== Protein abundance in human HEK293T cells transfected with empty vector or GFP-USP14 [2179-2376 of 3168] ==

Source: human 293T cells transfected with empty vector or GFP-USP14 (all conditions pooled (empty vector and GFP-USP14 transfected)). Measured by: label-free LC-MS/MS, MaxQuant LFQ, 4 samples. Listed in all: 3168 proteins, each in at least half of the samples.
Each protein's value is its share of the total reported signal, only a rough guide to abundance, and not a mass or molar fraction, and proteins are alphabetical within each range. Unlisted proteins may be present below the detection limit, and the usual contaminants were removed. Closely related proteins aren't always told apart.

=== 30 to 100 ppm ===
* ABT1, Activator of basal transcription 1
* ATL3, Atlastin-3
* ATP1B1, Sodium/potassium-transporting ATPase subunit beta-1
* BDH2, Dehydrogenase/reductase SDR family member 6
* BRCC3, Lys-63-specific deubiquitinase BRCC36
* BSDC1, BSD domain-containing protein 1
* CA8, Carbonic anhydrase-related protein
* CBFB, Core-binding factor subunit beta
* CDC40, Pre-mRNA-processing factor 17
* CHP1, Calcineurin B homologous protein 1
* CIAO2B, Cytosolic iron-sulfur assembly component 2B
* CNOT9, CCR4-NOT transcription complex subunit 9
* COASY, Bifunctional coenzyme A synthase
* CPNE8/CPNE9/CPNE5, Copine-8
* DAG1, Dystroglycan 1
* DDX41, Probable ATP-dependent RNA helicase DDX41
* DRG2, Developmentally-regulated GTP-binding protein 2
* EFL1, Elongation factor-like GTPase 1
* EMC7, Endoplasmic reticulum membrane protein complex subunit 7
* FAF1, FAS-associated factor 1
* FANCD2, Fanconi anemia group D2 protein
* FBXO22, F-box only protein 22
* GALK1, Galactokinase
* GCLM, Glutamate--cysteine ligase regulatory subunit
* GGCT, Gamma-glutamylcyclotransferase
* GLB1, Beta-galactosidase
* GON7, EKC/KEOPS complex subunit GON7
* GTF3C5, General transcription factor 3C polypeptide 5
* HEBP1, Heme-binding protein 1
* HEXA, Beta-hexosaminidase subunit alpha
* HIGD1A/HIGD1C, HIG1 domain family member 1A, mitochondrial
* HIGD2A, HIG1 domain family member 2A, mitochondrial
* IFNGR1, Interferon gamma receptor 1
* IMP4, U3 small nucleolar ribonucleoprotein protein IMP4
* KCTD12, BTB/POZ domain-containing protein KCTD12
* KIF4A, Chromosome-associated kinesin KIF4A
* LEO1, RNA polymerase-associated protein LEO1
* LSM14A, Protein LSM14 homolog A
* LTV1, Protein LTV1 homolog
* MAD2L1, Mitotic spindle assembly checkpoint protein MAD2A
* ME1, NADP-dependent malic enzyme
* MEMO1, Protein MEMO1
* MMGT1, ER membrane protein complex subunit 5
* MRPL11, Large ribosomal subunit protein uL11m
* MRPL16, Large ribosomal subunit protein uL16m
* MRPS18B, Small ribosomal subunit protein mS40
* NAGK, N-acetyl-D-glucosamine kinase
* NDFIP1, NEDD4 family-interacting protein 1
* NDUFB4, NADH dehydrogenase [ubiquinone] 1 beta subcomplex subunit 4
* NDUFV2, NADH dehydrogenase [ubiquinone] flavoprotein 2, mitochondrial
* NPC1, NPC intracellular cholesterol transporter 1
* NT5DC2, 5'-nucleotidase domain-containing protein 2
* NTMT1, N-terminal Xaa-Pro-Lys N-methyltransferase 1
* NUFIP2, FMR1-interacting protein NUFIP2
* ORC3, Origin recognition complex subunit 3
* OSBPL8, Oxysterol-binding protein-related protein 8
* PAF1, RNA polymerase II-associated factor 1 homolog
* PAIP1, Polyadenylate-binding protein-interacting protein 1
* PFN2, Profilin-2
* PHIP, PH-interacting protein
* PIR, Pirin
* PLPBP, Pyridoxal phosphate homeostasis protein
* PLS1, Plastin-1
* PRKAA2, 5'-AMP-activated protein kinase catalytic subunit alpha-2
* PRKAG1, 5'-AMP-activated protein kinase subunit gamma-1
* PRKRA, Interferon-inducible double-stranded RNA-dependent protein kinase activator A
* PYCR3, Pyrroline-5-carboxylate reductase 3
* QPRT, Nicotinate-nucleotide pyrophosphorylase [carboxylating]
* RAB23, Ras-related protein Rab-23
* RAB32, Ras-related protein Rab-32
* RABEP1, Rab GTPase-binding effector protein 1
* RAP1GDS1, Rap1 GTPase-GDP dissociation stimulator 1
* RBX1, E3 ubiquitin-protein ligase RBX1
* REXO4, RNA exonuclease 4
* RFC1, Replication factor C subunit 1
* RHEB, GTP-binding protein Rheb
* RHOT2, Mitochondrial Rho GTPase 2
* RPRD1A, Regulation of nuclear pre-mRNA domain-containing protein 1A
* RUFY1, RUN and FYVE domain-containing protein 1
* SARS2, Serine--tRNA ligase, mitochondrial
* SEC61G, Protein transport protein Sec61 subunit gamma
* SLC25A12, Electrogenic aspartate/glutamate antiporter SLC25A12, mitochondrial
* SLIT2, Slit homolog 2 protein
* SPCS3, Signal peptidase complex subunit 3
* SRP19, Signal recognition particle 19 kDa protein
* SUZ12, Polycomb protein SUZ12
* SYNJ2BP, Synaptojanin-2-binding protein
* TIGAR, Fructose-2,6-bisphosphatase TIGAR
* TMEM205, Transmembrane protein 205
* TMX3, Protein disulfide-isomerase TMX3
* TOLLIP, Toll-interacting protein
* TP53BP1, TP53-binding protein 1
* TPRKB, EKC/KEOPS complex subunit TPRKB
* TSG101, Tumor susceptibility gene 101 protein
* TTC38, Tetratricopeptide repeat protein 38
* TUBGCP2, Gamma-tubulin complex component 2
* UBFD1, Ubiquitin domain-containing protein UBFD1
* ZNF280C, Zinc finger protein 280C

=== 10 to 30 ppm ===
* AASS, Alpha-aminoadipic semialdehyde synthase, mitochondrial
* ACAD11, Acyl-CoA dehydrogenase family member 11
* ACTR1B, Beta-centractin
* ADAM10, Disintegrin and metalloproteinase domain-containing protein 10
* AP2S1, AP-2 complex subunit sigma
* ATP6AP1, V-type proton ATPase subunit S1
* CAPZA2, F-actin-capping protein subunit alpha-2
* CASP3, Caspase-3
* CC2D1A, Coiled-coil and C2 domain-containing protein 1A
* CD151, CD151 antigen
* CLASP2, CLIP-associating protein 2
* CMAS, N-acylneuraminate cytidylyltransferase
* COMMD8, COMM domain-containing protein 8
* COPS7A, COP9 signalosome complex subunit 7a
* COPS7B, COP9 signalosome complex subunit 7b
* CRNKL1, Crooked neck-like protein 1
* CSNK1G3/CSNK1G2, Casein kinase I isoform gamma-3
* CWF19L1, CWF19-like protein 1
* DHX16, Pre-mRNA-splicing factor ATP-dependent RNA helicase DHX16
* DOHH, Deoxyhypusine hydroxylase
* DUS3L, tRNA-dihydrouridine(47) synthase [NAD(P)(+)]-like
* EEFSEC, Selenocysteine-specific elongation factor
* EIF2B3, Translation initiation factor eIF2B subunit gamma
* EXOC4, Exocyst complex component 4
* EXOSC1, Exosome complex component CSL4
* FIP1L1, Pre-mRNA 3'-end-processing factor FIP1
* FKBP8, Peptidyl-prolyl cis-trans isomerase FKBP8
* GAA, Lysosomal alpha-glucosidase
* GALNT2, Polypeptide N-acetylgalactosaminyltransferase 2
* GATAD2B, Transcriptional repressor p66-beta
* GLYR1, Cytokine-like nuclear factor N-PAC
* GNE, Bifunctional UDP-N-acetylglucosamine 2-epimerase/N-acetylmannosamine kinase
* GNL1, Guanine nucleotide-binding protein-like 1
* GSK3A, Glycogen synthase kinase-3 alpha
* GSK3B, Glycogen synthase kinase-3 beta
* GTF3C2, General transcription factor 3C polypeptide 2
* GYG1, Glycogenin-1
* HM13, Signal peptide peptidase
* HSBP1, Heat shock factor-binding protein 1
* IAH1, Isoamyl acetate-hydrolyzing esterase 1 homolog
* IGF2BP2, Insulin-like growth factor 2 mRNA-binding protein 2
* IKBIP, Inhibitor of nuclear factor kappa-B kinase-interacting protein
* IST1, IST1 homolog
* ITCH, E3 ubiquitin-protein ligase Itchy homolog
* JAM3, Junctional adhesion molecule C
* KDM1A, Lysine-specific histone demethylase 1A
* LPCAT1, Lysophosphatidylcholine acyltransferase 1
* LSM5, U6 snRNA-associated Sm-like protein LSm5
* MCRIP1, Mapk-regulated corepressor-interacting protein 1
* MFAP1, Microfibrillar-associated protein 1
* MPC1, Mitochondrial pyruvate carrier 1
* MRPL10, Large ribosomal subunit protein uL10m
* MRPL27, Large ribosomal subunit protein bL27m
* MRPS10, Small ribosomal subunit protein uS10m
* MTARC1, Mitochondrial amidoxime-reducing component 1
* MTCH1, Mitochondrial carrier homolog 1
* NDUFA11, NADH dehydrogenase [ubiquinone] 1 alpha subcomplex subunit 11
* NFS1, Cysteine desulfurase
* NHERF1, Na(+)/H(+) exchange regulatory cofactor NHE-RF1
* NIT1, Deaminated glutathione amidase
* NOL7, U3 small nucleolar RNA-associated protein NOL7
* NRBP1, Nuclear receptor-binding protein
* NT5DC3, 5'-nucleotidase domain-containing protein 3
* NUDT15, Nucleotide triphosphate diphosphatase NUDT15
* NUP85, Nuclear pore complex protein Nup85
* OCLN, Occludin
* OGFOD1, Prolyl 3-hydroxylase OGFOD1
* P4HA1, Prolyl 4-hydroxylase subunit alpha-1
* PCID2, PCI domain-containing protein 2
* PLAA, Phospholipase A-2-activating protein
* PLCG1, 1-phosphatidylinositol 4,5-bisphosphate phosphodiesterase gamma-1
* PLEC, Plectin
* POLD2, DNA polymerase delta subunit 2
* POLR1B, DNA-directed RNA polymerase I subunit RPA2
* POLR2L, DNA-directed RNA polymerases I, II, and III subunit RPABC5
* PPIL3, Peptidyl-prolyl cis-trans isomerase-like 3
* PPP2R5C, Serine/threonine-protein phosphatase 2A 56 kDa regulatory subunit gamma isoform
* PRRC1, Protein PRRC1
* PTMA, Prothymosin alpha
* RAB13, Ras-related protein Rab-13
* RHOG, Rho-related GTP-binding protein RhoG
* RIOX2, Ribosomal oxygenase 2
* RNASEH2C, Ribonuclease H2 subunit C
* RNASET2, Ribonuclease T2
* ROCK2, Rho-associated protein kinase 2
* RPL26L1, Ribosomal protein uL24-like
* SCLY, Selenocysteine lyase
* SEC24B, Protein transport protein Sec24B
* STT3B, Dolichyl-diphosphooligosaccharide--protein glycosyltransferase subunit STT3B
* TERF2IP, Telomeric repeat-binding factor 2-interacting protein 1
* THOC7, THO complex subunit 7
* TIMM8B, Mitochondrial import inner membrane translocase subunit Tim8 B
* TMCO1, Calcium load-activated calcium channel
* TMED4, Transmembrane emp24 domain-containing protein 4
* TRAPPC3, Trafficking protein particle complex subunit 3
* TRMT61A, tRNA (adenine(58)-N(1))-methyltransferase catalytic subunit TRMT61A
* USP15, Ubiquitin carboxyl-terminal hydrolase 15
* VIRMA, Protein virilizer homolog
* WBP2, WW domain-binding protein 2
* WTAP, Pre-mRNA-splicing regulator WTAP